A_deaminase domain-containing protein (ADA), Cavia porcellus

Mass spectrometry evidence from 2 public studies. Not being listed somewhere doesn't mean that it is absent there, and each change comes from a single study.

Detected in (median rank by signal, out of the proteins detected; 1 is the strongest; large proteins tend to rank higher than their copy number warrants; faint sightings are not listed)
- choroid	no. 310 of 6700 (1 study)
- sclera	no. 1300 of 6100 (1 study)
- retina	no. 2400 of 6600 (1 study)

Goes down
- aortic constriction plus isoproterenol heart failure vs sham control, in left ventricle free wall of guinea pig hearts: 1.3x (n=4)